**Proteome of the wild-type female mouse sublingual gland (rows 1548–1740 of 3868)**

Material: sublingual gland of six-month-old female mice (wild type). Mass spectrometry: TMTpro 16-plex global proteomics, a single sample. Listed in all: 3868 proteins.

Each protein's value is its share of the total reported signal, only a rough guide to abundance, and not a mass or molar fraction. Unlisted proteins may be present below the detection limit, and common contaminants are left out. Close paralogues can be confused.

{"gene": "Cfb", "amount (ppm)": 110}
{"gene": "Atp6v1h", "amount (ppm)": 110}
{"gene": "Fermt2", "amount (ppm)": 110}
{"gene": "Os9", "amount (ppm)": 110}
{"gene": "Sec63", "amount (ppm)": 110}
{"gene": "Map7", "amount (ppm)": 110}
{"gene": "Nhsl3", "amount (ppm)": 110}
{"gene": "Gak", "amount (ppm)": 110}
{"gene": "Eif6", "amount (ppm)": 110}
{"gene": "Gnpnat1", "amount (ppm)": 110}
{"gene": "Aif1", "amount (ppm)": 110}
{"gene": "Ca1", "amount (ppm)": 100}
{"gene": "Myl1", "amount (ppm)": 100}
{"gene": "Vps4b", "amount (ppm)": 100}
{"gene": "Acyp1", "amount (ppm)": 100}
{"gene": "Rab3gap2", "amount (ppm)": 100}
{"gene": "Hspa4l", "amount (ppm)": 100}
{"gene": "Atp6v1c1", "amount (ppm)": 100}
{"gene": "Prxl2a", "amount (ppm)": 100}
{"gene": "Snrpd3", "amount (ppm)": 100}
{"gene": "Cyp2s1", "amount (ppm)": 100}
{"gene": "Tom1", "amount (ppm)": 100}
{"gene": "Cyp20a1", "amount (ppm)": 100}
{"gene": "Smarca5", "amount (ppm)": 100}
{"gene": "Fam114a2", "amount (ppm)": 100}
{"gene": "Mbnl2", "amount (ppm)": 100}
{"gene": "Rpl38", "amount (ppm)": 100}
{"gene": "H2-K1", "amount (ppm)": 100}
{"gene": "Pcp4", "amount (ppm)": 100}
{"gene": "Plcd1", "amount (ppm)": 100}
{"gene": "Galnt2", "amount (ppm)": 100}
{"gene": "Dnaja1", "amount (ppm)": 100}
{"gene": "Acsl3", "amount (ppm)": 100}
{"gene": "Hebp1", "amount (ppm)": 100}
{"gene": "Pmpca", "amount (ppm)": 100}
{"gene": "Btf3l4", "amount (ppm)": 100}
{"gene": "Pgghg", "amount (ppm)": 100}
{"gene": "Gga1", "amount (ppm)": 100}
{"gene": "G3bp1", "amount (ppm)": 100}
{"gene": "Prkcd", "amount (ppm)": 100}
{"gene": "Tmed5", "amount (ppm)": 100}
{"gene": "Cbr4", "amount (ppm)": 100}
{"gene": "Cops2", "amount (ppm)": 100}
{"gene": "Tmx1", "amount (ppm)": 100}
{"gene": "Fdxr", "amount (ppm)": 100}
{"gene": "Pkp3", "amount (ppm)": 100}
{"gene": "Amt", "amount (ppm)": 100}
{"gene": "Cutc", "amount (ppm)": 100}
{"gene": "Fam3d", "amount (ppm)": 100}
{"gene": "Dpt", "amount (ppm)": 100}
{"gene": "Ank2", "amount (ppm)": 100}
{"gene": "Grn", "amount (ppm)": 99}
{"gene": "Sfxn3", "amount (ppm)": 99}
{"gene": "Sugt1", "amount (ppm)": 99}
{"gene": "Mtx1", "amount (ppm)": 99}
{"gene": "Rai14", "amount (ppm)": 99}
{"gene": "P2rx4", "amount (ppm)": 99}
{"gene": "Tbca", "amount (ppm)": 99}
{"gene": "Nlrx1", "amount (ppm)": 98}
{"gene": "Oxsr1", "amount (ppm)": 98}
{"gene": "Mcfd2", "amount (ppm)": 98}
{"gene": "Snrpb2", "amount (ppm)": 98}
{"gene": "Gopc", "amount (ppm)": 98}
{"gene": "Ndufa12", "amount (ppm)": 98}
{"gene": "Glb1", "amount (ppm)": 98}
{"gene": "Celf1", "amount (ppm)": 98}
{"gene": "Rabep2", "amount (ppm)": 97}
{"gene": "Shmt1", "amount (ppm)": 97}
{"gene": "Cog7", "amount (ppm)": 97}
{"gene": "Lsm6", "amount (ppm)": 97}
{"gene": "Stim1", "amount (ppm)": 97}
{"gene": "Cpq", "amount (ppm)": 97}
{"gene": "Thy1", "amount (ppm)": 97}
{"gene": "Papss1", "amount (ppm)": 97}
{"gene": "Ablim1", "amount (ppm)": 97}
{"gene": "Czib", "amount (ppm)": 97}
{"gene": "Ckap5", "amount (ppm)": 97}
{"gene": "Col14a1", "amount (ppm)": 97}
{"gene": "Bcl2l14", "amount (ppm)": 96}
{"gene": "Mpp7", "amount (ppm)": 96}
{"gene": "Uchl3", "amount (ppm)": 96}
{"gene": "Gosr1", "amount (ppm)": 96}
{"gene": "Ddx21", "amount (ppm)": 96}
{"gene": "Gbp2", "amount (ppm)": 95}
{"gene": "Nln", "amount (ppm)": 95}
{"gene": "Akr1b8", "amount (ppm)": 95}
{"gene": "Dctn3", "amount (ppm)": 95}
{"gene": "Dync1li2", "amount (ppm)": 95}
{"gene": "Snrnp40", "amount (ppm)": 95}
{"gene": "Tpd52l1", "amount (ppm)": 95}
{"gene": "Dhrs7", "amount (ppm)": 95}
{"gene": "Cdc5l", "amount (ppm)": 95}
{"gene": "Rangap1", "amount (ppm)": 95}
{"gene": "Srp9", "amount (ppm)": 94}
{"gene": "Smu1", "amount (ppm)": 94}
{"gene": "Ncald", "amount (ppm)": 94}
{"gene": "Pfkm", "amount (ppm)": 94}
{"gene": "Vasp", "amount (ppm)": 94}
{"gene": "Coq9", "amount (ppm)": 94}
{"gene": "Zmpste24", "amount (ppm)": 94}
{"gene": "Ppm1g", "amount (ppm)": 94}
{"gene": "Fhl1", "amount (ppm)": 94}
{"gene": "Atp9a", "amount (ppm)": 94}
{"gene": "Ppp2r2a", "amount (ppm)": 93}
{"gene": "App", "amount (ppm)": 93}
{"gene": "Mme", "amount (ppm)": 93}
{"gene": "Rbm25", "amount (ppm)": 93}
{"gene": "Cd36", "amount (ppm)": 93}
{"gene": "Nras", "amount (ppm)": 93}
{"gene": "Vps29", "amount (ppm)": 93}
{"gene": "Mtpn", "amount (ppm)": 93}
{"gene": "Isoc2a", "amount (ppm)": 92}
{"gene": "Elmo1", "amount (ppm)": 92}
{"gene": "Atg3", "amount (ppm)": 92}
{"gene": "Ppp1r12b", "amount (ppm)": 92}
{"gene": "Hdhd2", "amount (ppm)": 92}
{"gene": "Bsdc1", "amount (ppm)": 92}
{"gene": "Hmgn2", "amount (ppm)": 92}
{"gene": "Ktn1", "amount (ppm)": 92}
{"gene": "Chchd2", "amount (ppm)": 92}
{"gene": "Mtch2", "amount (ppm)": 91}
{"gene": "Atp5mj", "amount (ppm)": 91}
{"gene": "Myof", "amount (ppm)": 91}
{"gene": "Usp4", "amount (ppm)": 91}
{"gene": "Cd44", "amount (ppm)": 91}
{"gene": "Snap23", "amount (ppm)": 91}
{"gene": "Gosr2", "amount (ppm)": 91}
{"gene": "Atp5f1d", "amount (ppm)": 91}
{"gene": "Cox7a2", "amount (ppm)": 91}
{"gene": "Ptgr2", "amount (ppm)": 91}
{"gene": "Phf5a", "amount (ppm)": 91}
{"gene": "Skic8", "amount (ppm)": 91}
{"gene": "Ca12", "amount (ppm)": 91}
{"gene": "Pfdn1", "amount (ppm)": 91}
{"gene": "Dazap1", "amount (ppm)": 91}
{"gene": "Ndufb6", "amount (ppm)": 91}
{"gene": "Kif21a", "amount (ppm)": 90}
{"gene": "Hcls1", "amount (ppm)": 90}
{"gene": "Mapt", "amount (ppm)": 90}
{"gene": "Timm50", "amount (ppm)": 90}
{"gene": "Gng5", "amount (ppm)": 90}
{"gene": "Rbm47", "amount (ppm)": 90}
{"gene": "Uba3", "amount (ppm)": 89}
{"gene": "Magohb", "amount (ppm)": 89}
{"gene": "Hspb8", "amount (ppm)": 89}
{"gene": "Bckdha", "amount (ppm)": 89}
{"gene": "Smtn", "amount (ppm)": 89}
{"gene": "Uap1l1", "amount (ppm)": 89}
{"gene": "Mpst", "amount (ppm)": 88}
{"gene": "Csnk1a1", "amount (ppm)": 88}
{"gene": "Ndufb9", "amount (ppm)": 88}
{"gene": "Cog6", "amount (ppm)": 88}
{"gene": "Rala", "amount (ppm)": 88}
{"gene": "Ctps2", "amount (ppm)": 88}
{"gene": "Cdk5", "amount (ppm)": 88}
{"gene": "Cpne1", "amount (ppm)": 87}
{"gene": "Scamp3", "amount (ppm)": 87}
{"gene": "Tppp3", "amount (ppm)": 87}
{"gene": "Adprh", "amount (ppm)": 87}
{"gene": "Suox", "amount (ppm)": 87}
{"gene": "Rufy1", "amount (ppm)": 87}
{"gene": "H3-3a", "amount (ppm)": 87}
{"gene": "Apoa2", "amount (ppm)": 86}
{"gene": "Cisd1", "amount (ppm)": 86}
{"gene": "Thnsl2", "amount (ppm)": 86}
{"gene": "Myg1", "amount (ppm)": 86}
{"gene": "Nit1", "amount (ppm)": 86}
{"gene": "Ptbp3", "amount (ppm)": 86}
{"gene": "Trnt1", "amount (ppm)": 86}
{"gene": "Basp1", "amount (ppm)": 86}
{"gene": "Cops6", "amount (ppm)": 86}
{"gene": "Ddx42", "amount (ppm)": 86}
{"gene": "Hexa", "amount (ppm)": 86}
{"gene": "Spcs3", "amount (ppm)": 86}
{"gene": "Mapk3", "amount (ppm)": 86}
{"gene": "Hsd17b11", "amount (ppm)": 86}
{"gene": "Ctsh", "amount (ppm)": 85}
{"gene": "Stxbp2", "amount (ppm)": 85}
{"gene": "Ube2i", "amount (ppm)": 85}
{"gene": "Psmb10", "amount (ppm)": 85}
{"gene": "Vps26b", "amount (ppm)": 85}
{"gene": "Ptpa", "amount (ppm)": 85}
{"gene": "Rab3gap1", "amount (ppm)": 85}
{"gene": "Tcaf2", "amount (ppm)": 85}
{"gene": "Prph", "amount (ppm)": 85}
{"gene": "Sf3b6", "amount (ppm)": 85}
{"gene": "Rheb", "amount (ppm)": 85}
{"gene": "Surf4", "amount (ppm)": 85}
{"gene": "Tsn", "amount (ppm)": 85}
{"gene": "Rab5b", "amount (ppm)": 85}
{"gene": "Ctsa", "amount (ppm)": 84}
{"gene": "Acad10", "amount (ppm)": 84}
{"gene": "Nudcd1", "amount (ppm)": 84}